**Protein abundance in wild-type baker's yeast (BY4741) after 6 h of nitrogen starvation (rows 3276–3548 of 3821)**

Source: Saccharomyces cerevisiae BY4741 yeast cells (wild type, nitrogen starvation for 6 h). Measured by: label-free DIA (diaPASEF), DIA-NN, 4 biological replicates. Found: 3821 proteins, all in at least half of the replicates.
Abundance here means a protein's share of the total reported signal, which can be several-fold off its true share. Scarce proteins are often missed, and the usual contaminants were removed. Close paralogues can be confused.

| Rank | Symbol | Protein name | Share (ppm) |
| --- | --- | --- | --- |
| 3276 | ENV10 | SRP-independent targeting protein 2 | 8.4 |
| 3277 | TVP18 | Golgi apparatus membrane protein TVP18 | 8.4 |
| 3278 | SAP1 | Protein SAP1 | 8.3 |
| 3279 | ACF2 | Glucan endo-1,3-beta-D-glucosidase 2 | 8.3 |
| 3280 | CTS1 | Endochitinase | 8.3 |
| 3281 | PRP2 | Pre-mRNA-splicing factor ATP-dependent RNA helicase-like protein PRP2 | 8.3 |
| 3282 | KEL2 | Kelch repeat-containing protein 2 | 8.3 |
| 3283 | RCR1 | Protein RCR1 | 8.2 |
| 3284 | HEL2 | E3 ubiquitin-protein ligase HEL2 | 8.2 |
| 3285 | ROK1 | ATP-dependent RNA helicase ROK1 | 8.2 |
| 3286 | SNZ3/SNZ2 | Probable pyridoxal 5'-phosphate synthase subunit SNZ3 | 8.2 |
| 3287 | VAC7 | Vacuolar segregation protein 7 | 8.2 |
| 3288 | EPT1 | Choline/ethanolaminephosphotransferase 1 | 8.2 |
| 3289 | RPB4 | DNA-directed RNA polymerase II subunit RPB4 | 8.2 |
| 3290 | MLH1 | DNA mismatch repair protein MLH1 | 8.1 |
| 3291 | SLM5 | Asparagine--tRNA ligase, mitochondrial | 8.1 |
| 3292 | TEX1 | Protein TEX1 | 8.1 |
| 3293 | SDT1 | Suppressor of disruption of TFIIS | 8.1 |
| 3294 | SPO73 | Sporulation-specific protein 73 | 8.1 |
| 3295 | MUD2 | Splicing factor MUD2 | 8.1 |
| 3296 | PET127 | Putative mitochondrial translation system component PET127 | 8.1 |
| 3297 | PRP16 | Pre-mRNA-splicing factor ATP-dependent RNA helicase PRP16 | 8 |
| 3298 | SOK2 | Protein SOK2 | 8 |
| 3299 | VFA1 | VPS4-associated protein 1 | 8 |
| 3300 | MSL5 | Branchpoint-bridging protein | 8 |
| 3301 | IBA57 | Iron-sulfur cluster assembly factor IBA57, mitochondrial | 8 |
| 3302 | BUD31 | Pre-mRNA-splicing factor BUD31 | 8 |
| 3303 | GTT3 | Glutathione transferase 3 | 8 |
| 3304 | TIM22 | Mitochondrial import inner membrane translocase subunit TIM22 | 8 |
| 3305 | YMR262W | Uncharacterized deoxyribonuclease YMR262W | 8 |
| 3306 | TAF13 | Transcription initiation factor TFIID subunit 13 | 7.9 |
| 3307 | LAA2 | Clathrin adapter accessory protein LAA2 | 7.9 |
| 3308 | MSN2 | Zinc finger protein MSN2 | 7.9 |
| 3309 | RIB2 | Bifunctional protein RIB2 | 7.8 |
| 3310 | RPH1 | DNA damage-responsive transcriptional repressor RPH1 | 7.8 |
| 3311 | MDV1 | Mitochondrial division protein 1 | 7.8 |
| 3312 | CEP3 | Centromere DNA-binding protein complex CBF3 subunit B | 7.8 |
| 3313 | POL32 | DNA polymerase delta subunit 3 | 7.8 |
| 3314 | CPR2 | Peptidyl-prolyl cis-trans isomerase B | 7.8 |
| 3315 | HDA3 | HDA1 complex subunit 3 | 7.8 |
| 3316 | MNL2 | Putative endoplasmic reticulum mannosidase MNL2 | 7.8 |
| 3317 | SNF5 | SWI/SNF chromatin-remodeling complex subunit SNF5 | 7.8 |
| 3318 | EXP1 | ER export of PMA1 protein 1 | 7.8 |
| 3319 | GPI8 | GPI-anchor transamidase | 7.8 |
| 3320 | SMC5 | Structural maintenance of chromosomes protein 5 | 7.7 |
| 3321 | TAF11 | Transcription initiation factor TFIID subunit 11 | 7.7 |
| 3322 | SHE2 | SWI5-dependent HO expression protein 2 | 7.7 |
| 3323 | OCA4 | Protein OCA4 | 7.7 |
| 3324 | MPS3 | Spindle pole body assembly component MPS3 | 7.7 |
| 3325 | MCP1 | Mitochondrial adapter protein MCP1 | 7.7 |
| 3326 | DOM34 | Protein DOM34 | 7.6 |
| 3327 | BIM1 | Protein BIM1 | 7.6 |
| 3328 | RGI1 | Respiratory growth induced protein 1 | 7.5 |
| 3329 | HSL7 | Protein arginine N-methyltransferase HSL7 | 7.5 |
| 3330 | NUP53 | Nucleoporin NUP53 | 7.5 |
| 3331 | DUG3 | Probable glutamine amidotransferase DUG3 | 7.5 |
| 3332 | COS5/COS6 | Protein COS5 | 7.5 |
| 3333 | POL2 | DNA polymerase epsilon catalytic subunit A | 7.5 |
| 3334 | MEC1 | Serine/threonine-protein kinase MEC1 | 7.5 |
| 3335 | SBE22 | Protein SBE22 | 7.5 |
| 3336 | COQ3 | Ubiquinone biosynthesis O-methyltransferase, mitochondrial | 7.5 |
| 3337 | PLB2 | Lysophospholipase 2 | 7.4 |
| 3338 | YLR177W | Uncharacterized protein YLR177W | 7.4 |
| 3339 | YPL107W | UPF0651 protein YPL107W, mitochondrial | 7.4 |
| 3340 | AIM23 | Altered inheritance of mitochondria protein 23, mitochondrial | 7.4 |
| 3341 | YSP2 | Membrane-anchored lipid-binding protein YSP2 | 7.4 |
| 3342 | THP3 | Protein THP3 | 7.4 |
| 3343 | ATH1 | Periplasmic acid trehalase ATH1 | 7.4 |
| 3344 | SNF2 | Transcription regulatory protein SNF2 | 7.4 |
| 3345 | YMR1 | Phosphoinositide 3-phosphatase | 7.3 |
| 3346 | MSB1 | Morphogenesis-related protein MSB1 | 7.3 |
| 3347 | VHR1 | Transcription factor VHR1 | 7.3 |
| 3348 | YAE1 | Protein YAE1 | 7.3 |
| 3349 | MRPL31 | Large ribosomal subunit protein mL60 | 7.3 |
| 3350 | YPR063C | Uncharacterized protein YPR063C | 7.3 |
| 3351 | SSH4 | Protein SSH4 | 7.3 |
| 3352 | OXR1 | Oxidation resistance protein 1 | 7.3 |
| 3353 | MET16 | Phosphoadenosine phosphosulfate reductase | 7.3 |
| 3354 | CSM1 | Monopolin complex subunit CSM1 | 7.3 |
| 3355 | EAF1 | Chromatin modification-related protein EAF1 | 7.3 |
| 3356 | RRG8 | Required for respiratory growth protein 8, mitochondrial | 7.2 |
| 3357 | XDJ1 | DnaJ protein homolog XDJ1 | 7.2 |
| 3358 | SWC4 | SWR1-complex protein 4 | 7.2 |
| 3359 | ESL2 | EST/SMG-like protein 2 | 7.2 |
| 3360 | YLR326W | Uncharacterized membrane protein YLR326W | 7.2 |
| 3361 | ANR2 | Uncharacterized protein ANR2 | 7.2 |
| 3362 | GEM1 | Mitochondrial Rho GTPase 1 | 7.1 |
| 3363 | INN1 | Ingression protein 1 | 7.1 |
| 3364 | MSR1 | Arginine--tRNA ligase, mitochondrial | 7.1 |
| 3365 | HTD2 | Hydroxyacyl-thioester dehydratase type 2, mitochondrial | 7.1 |
| 3366 | DPH2 | 2-(3-amino-3-carboxypropyl)histidine synthase subunit 2 | 7.1 |
| 3367 | STU1 | Protein STU1 | 7.1 |
| 3368 | PPS1 | Dual specificity protein phosphatase PPS1 | 7 |
| 3369 | YJR149W | Putative nitronate monooxygenase | 7 |
| 3370 | AIM3 | Altered inheritance of mitochondria protein 3 | 7 |
| 3371 | AIM14 | Probable metalloreductase AIM14 | 7 |
| 3372 | LMO1 | ELMO family protein LMO1 | 7 |
| 3373 | SHE9 | Sensitive to high expression protein 9, mitochondrial | 7 |
| 3374 | IGD1 | Inhibitor of glycogen debranching 1 | 6.9 |
| 3375 | HOS4 | Protein HOS4 | 6.9 |
| 3376 | YAP1 | AP-1-like transcription factor YAP1 | 6.9 |
| 3377 | MLF3 | Protein MLF3 | 6.9 |
| 3378 | PGD1 | Mediator of RNA polymerase II transcription subunit 3 | 6.9 |
| 3379 | BNI4 | Protein BNI4 | 6.9 |
| 3380 | PRR1 | Serine/threonine-protein kinase PRR1 | 6.9 |
| 3381 | MTR2 | mRNA transport regulator MTR2 | 6.9 |
| 3382 | OST6 | Dolichyl-diphosphooligosaccharide--protein glycosyltransferase subunit OST6 | 6.9 |
| 3383 | YLR352W | F-box protein YLR352W | 6.8 |
| 3384 | ORC5 | Origin recognition complex subunit 5 | 6.8 |
| 3385 | DAS2 | Putative uridine kinase DAS2 | 6.8 |
| 3386 | ATG15 | Putative lipase ATG15 | 6.8 |
| 3387 | ATG23 | Autophagy-related protein 23 | 6.8 |
| 3388 | MBA1 | Inner membrane mitoribosome receptor MBA1, mitochondrial | 6.8 |
| 3389 | HIR1 | Protein HIR1 | 6.7 |
| 3390 | CCL1 | Cyclin CCL1 | 6.7 |
| 3391 | ZRG17 | Protein ZRG17 | 6.7 |
| 3392 | YJU2 | Splicing factor YJU2 | 6.7 |
| 3393 | VPS41 | Vacuolar protein sorting-associated protein 41 | 6.7 |
| 3394 | ATG13 | Autophagy-related protein 13 | 6.7 |
| 3395 | UPF3 | Nonsense-mediated mRNA decay protein 3 | 6.7 |
| 3396 | TOM7 | Mitochondrial import receptor subunit TOM7 | 6.7 |
| 3397 | FOB1 | DNA replication fork-blocking protein FOB1 | 6.7 |
| 3398 | YDR115W | Large ribosomal subunit protein bL34m | 6.7 |
| 3399 | LPL1 | Lipid droplet phospholipase 1 | 6.6 |
| 3400 | SAC3 | Nuclear mRNA export protein SAC3 | 6.6 |
| 3401 | RAD1 | DNA repair protein RAD1 | 6.6 |
| 3402 | ROM2 | RHO1 GDP-GTP exchange protein 2 | 6.6 |
| 3403 | TRS33 | Trafficking protein particle complex subunit 33 | 6.6 |
| 3404 | PSH1 | RING finger protein PSH1 | 6.6 |
| 3405 | TOF1 | Topoisomerase 1-associated factor 1 | 6.5 |
| 3406 | RTK1 | Probable serine/threonine-protein kinase RTK1 | 6.5 |
| 3407 | AIM22 | Putative lipoate-protein ligase A | 6.5 |
| 3408 | HAP5 | Transcriptional activator HAP5 | 6.5 |
| 3409 | NNF2 | Protein NNF2 | 6.5 |
| 3410 | SOG2 | Leucine-rich repeat-containing protein SOG2 | 6.5 |
| 3411 | PEA2 | Protein PEA2 | 6.5 |
| 3412 | IKS1 | Probable serine/threonine-protein kinase IKS1 | 6.5 |
| 3413 | RPS28A | Small ribosomal subunit protein eS28A | 6.5 |
| 3414 | ATG40 | Autophagy-related protein 40 | 6.5 |
| 3415 | MIT1 | Transcriptional regulator MIT1 | 6.4 |
| 3416 | GAL80 | Galactose/lactose metabolism regulatory protein GAL80 | 6.4 |
| 3417 | YML096W | Asparagine synthetase domain-containing protein YML096W | 6.4 |
| 3418 | GMH1 | Protein GMH1 | 6.3 |
| 3419 | AEP1 | ATPase expression protein 1, mitochondrial | 6.3 |
| 3420 | NCS6 | Cytoplasmic tRNA 2-thiolation protein 1 | 6.3 |
| 3421 | LTP1 | Low molecular weight phosphotyrosine protein phosphatase | 6.3 |
| 3422 | ATG3 | Autophagy-related protein 3 | 6.3 |
| 3423 | AME1 | Inner kinetochore subunit AME1 | 6.3 |
| 3424 | RTR1 | RNA polymerase II subunit B1 CTD phosphatase RTR1 | 6.3 |
| 3425 | YPT53 | GTP-binding protein YPT53 | 6.3 |
| 3426 | OPT2 | Oligopeptide transporter 2 | 6.3 |
| 3427 | SPC72 | Gamma tubulin complex adapter SPC72 | 6.3 |
| 3428 | YPT11 | GTP-binding protein YPT11 | 6.3 |
| 3429 | TSC3 | Serine palmitoyltransferase-regulating protein TSC3 | 6.2 |
| 3430 | LDO16 | Lipid droplet organization protein LDO16 | 6.2 |
| 3431 | YDR444W | Putative lipase YDR444W | 6.2 |
| 3432 | POC4 | Proteasome chaperone 4 | 6.2 |
| 3433 | BSP1 | F-actin capping regulator BSP1 | 6.2 |
| 3434 | RGA1 | Rho-type GTPase-activating protein 1 | 6.2 |
| 3435 | VHS2 | Protein VHS2 | 6.2 |
| 3436 | GAB1 | GPI transamidase component GAB1 | 6.2 |
| 3437 | MHT1 | Homocysteine S-methyltransferase 1 | 6.2 |
| 3438 | CSS3 | Secreted protein CSS3 | 6.1 |
| 3439 | NTH2 | Probable trehalase | 6.1 |
| 3440 | SRB7 | Mediator of RNA polymerase II transcription subunit 21 | 6.1 |
| 3441 | USB1 | U6 snRNA phosphodiesterase 1 | 6.1 |
| 3442 | ATP14 | ATP synthase subunit H, mitochondrial | 6.1 |
| 3443 | OCA1 | Putative tyrosine-protein phosphatase OCA1 | 6 |
| 3444 | YMR253C | Uncharacterized membrane protein YMR253C | 6 |
| 3445 | LUC7 | Protein LUC7 | 6 |
| 3446 | AEP2 | ATPase expression protein 2, mitochondrial | 6 |
| 3447 | EKI1 | Ethanolamine kinase | 6 |
| 3448 | BLM10 | Proteasome activator BLM10 | 6 |
| 3449 | SLS1 | Sigma-like sequence protein 1, mitochondrial | 5.9 |
| 3450 | POP1 | Ribonucleases P/MRP protein subunit POP1 | 5.9 |
| 3451 | MRPL44 | Large ribosomal subunit protein mL53 | 5.9 |
| 3452 | SSF1 | Ribosome biogenesis protein SSF1 | 5.9 |
| 3453 | SYF2 | Pre-mRNA-splicing factor SYF2 | 5.9 |
| 3454 | OKP1 | Inner kinetochore subunit OKP1 | 5.9 |
| 3455 | RIF1 | Telomere length regulator protein RIF1 | 5.9 |
| 3456 | BOL1 | BolA-like protein 1 | 5.9 |
| 3457 | RAD4 | DNA repair protein RAD4 | 5.8 |
| 3458 | CST26 | 2-acyl-1-lysophosphatidylinositol acyltransferase | 5.8 |
| 3459 | SNF6 | Transcription regulatory protein SNF6 | 5.8 |
| 3460 | AAD16 | Putative aryl-alcohol dehydrogenase AAD16 | 5.8 |
| 3461 | CLF1 | Pre-mRNA-splicing factor CLF1 | 5.8 |
| 3462 | AST2 | Protein AST2 | 5.8 |
| 3463 | BUD14 | Bud site selection protein 14 | 5.7 |
| 3464 | MMS1 | E3 ubiquitin-protein ligase linker protein MMS1 | 5.7 |
| 3465 | ESA1 | Histone acetyltransferase ESA1 | 5.7 |
| 3466 | IPI1 | Pre-rRNA-processing protein IPI1 | 5.7 |
| 3467 | SIW14 | Inositol diphosphatase SIW14 | 5.7 |
| 3468 | UNG1 | Uracil-DNA glycosylase | 5.7 |
| 3469 | YNR040W | Uncharacterized protein YNR040W | 5.7 |
| 3470 | PPE1 | Protein phosphatase methylesterase 1 | 5.6 |
| 3471 | YOS1 | Protein transport protein YOS1 | 5.6 |
| 3472 | ISA1 | Iron-sulfur assembly protein 1 | 5.6 |
| 3473 | CSF1 | Protein CSF1 | 5.6 |
| 3474 | LDO45 | Lipid droplet organization protein LDO45 | 5.6 |
| 3475 | PPZ1 | Serine/threonine-protein phosphatase PP-Z1 | 5.6 |
| 3476 | YML020W | Uncharacterized protein YML020W | 5.5 |
| 3477 | YCL012C | UPF0357 protein YCL012C | 5.5 |
| 3478 | USA1 | U1 SNP1-associating protein 1 | 5.5 |
| 3479 | VHS3 | Phosphopantothenoylcysteine decarboxylase subunit VHS3 | 5.5 |
| 3480 | GNP1 | High-affinity glutamine permease | 5.5 |
| 3481 | FLC3 | Putative flavin carrier protein 3 | 5.5 |
| 3482 | SIR4 | Regulatory protein SIR4 | 5.5 |
| 3483 | CGR1 | rRNA-processing protein CGR1 | 5.4 |
| 3484 | MSH1 | DNA mismatch repair protein MSH1, mitochondrial | 5.4 |
| 3485 | YPL034W | Uncharacterized protein YPL034W | 5.4 |
| 3486 | BUD23 | 18S rRNA (guanine(1575)-N(7))-methyltransferase | 5.4 |
| 3487 | REI1 | Cytoplasmic 60S subunit biogenesis factor REI1 | 5.4 |
| 3488 | BCK1 | Serine/threonine-protein kinase BCK1/SLK1/SSP31 | 5.4 |
| 3489 | BAS1 | Myb-like DNA-binding protein BAS1 | 5.4 |
| 3490 | SIA1 | Protein SIA1 | 5.3 |
| 3491 | MNR2 | Manganese resistance protein MNR2 | 5.3 |
| 3492 | PSY4 | Serine/threonine-protein phosphatase 4 regulatory subunit 2 | 5.3 |
| 3493 | GFD1 | mRNA transport factor GFD1 | 5.3 |
| 3494 | SIC1 | Protein SIC1 | 5.3 |
| 3495 | PEX7 | Peroxisomal targeting signal 2 receptor | 5.3 |
| 3496 | IES3 | Ino eighty subunit 3 | 5.3 |
| 3497 | CYK3 | Cytokinesis protein 3 | 5.2 |
| 3498 | ATG29 | Autophagy-related protein 29 | 5.2 |
| 3499 | YPR003C | Putative sulfate transporter YPR003C | 5.2 |
| 3500 | TMA16 | Translation machinery-associated protein 16 | 5.2 |
| 3501 | YGR126W | Uncharacterized protein YGR126W | 5.2 |
| 3502 | MPH1 | ATP-dependent DNA helicase MPH1 | 5.1 |
| 3503 | TPO4 | Polyamine transporter 4 | 5.1 |
| 3504 | EGT2 | Protein EGT2 | 5.1 |
| 3505 | ELC1 | Elongin-C | 5.1 |
| 3506 | TIM10 | Mitochondrial import inner membrane translocase subunit TIM10 | 5 |
| 3507 | YNL193W | Uncharacterized protein YNL193W | 5 |
| 3508 | QCR8 | Cytochrome b-c1 complex subunit 8, mitochondrial | 5 |
| 3509 | ALR2/ALR1 | Magnesium transporter ALR2 | 5 |
| 3510 | MCP2 | ABC1 family protein MCP2 | 5 |
| 3511 | CDC16 | Anaphase-promoting complex subunit CDC16 | 5 |
| 3512 | MED2 | Mediator of RNA polymerase II transcription subunit 2 | 5 |
| 3513 | RQT4 | RQC trigger complex subunit RQT4 | 5 |
| 3514 | VPS9 | Vacuolar protein sorting-associated protein 9 | 5 |
| 3515 | OCA2 | Tyrosine-protein phosphatase-like protein OCA2 | 4.9 |
| 3516 | YBL086C | Uncharacterized protein YBL086C | 4.9 |
| 3517 | YUR1 | Probable mannosyltransferase YUR1 | 4.9 |
| 3518 | TRE1 | Uncharacterized protein TRE1 | 4.9 |
| 3519 | GLE1 | mRNA export factor GLE1 | 4.9 |
| 3520 | IRC20 | Uncharacterized ATP-dependent helicase IRC20 | 4.9 |
| 3521 | ECM30 | Protein ECM30 | 4.9 |
| 3522 | PCL8 | PHO85 cyclin-8 | 4.9 |
| 3523 | LCL2 | Long chronological lifespan protein 2 | 4.9 |
| 3524 | PPM2 | tRNA wybutosine-synthesizing protein 4 | 4.9 |
| 3525 | MKK1 | MAP kinase kinase MKK1/SSP32 | 4.9 |
| 3526 | MDM10 | Mitochondrial distribution and morphology protein 10 | 4.9 |
| 3527 | MTG2 | GTPase MTG2, mitochondrial | 4.9 |
| 3528 | NOB1 | 20S-pre-rRNA D-site endonuclease NOB1 | 4.8 |
| 3529 | SPC98 | Spindle pole body component SPC98 | 4.8 |
| 3530 | JNM1 | Nuclear migration protein JNM1 | 4.8 |
| 3531 | XYL2 | D-xylulose reductase | 4.8 |
| 3532 | ALB1 | Ribosome biogenesis protein ALB1 | 4.8 |
| 3533 | PDE2 | 3',5'-cyclic-nucleotide phosphodiesterase 2 | 4.8 |
| 3534 | NGL2 | RNA exonuclease NGL2 | 4.8 |
| 3535 | FUB1 | Silencing boundary-establishment protein FUB1 | 4.8 |
| 3536 | TAH1 | TPR repeat-containing protein associated with Hsp90 | 4.7 |
| 3537 | SGF73 | SAGA complex subunit SGF73 | 4.7 |
| 3538 | UBP7 | Ubiquitin carboxyl-terminal hydrolase 7 | 4.7 |
| 3539 | RAD2 | DNA repair protein RAD2 | 4.7 |
| 3540 | MSL1 | U2 small nuclear ribonucleoprotein B'' | 4.7 |
| 3541 | UBP5 | Ubiquitin carboxyl-terminal hydrolase 5 | 4.7 |
| 3542 | ERG24 | Delta(14)-sterol reductase ERG24 | 4.7 |
| 3543 | ILM1 | Protein ILM1 | 4.7 |
| 3544 | YBR137W | UPF0303 protein YBR137W | 4.6 |
| 3545 | STE5 | Protein STE5 | 4.6 |
| 3546 | CSR2 | Transcription factor CSR2 | 4.6 |
| 3547 | GLG2 | Glycogenin-2 | 4.6 |
| 3548 | SNF12 | Transcription regulatory protein SNF12 | 4.6 |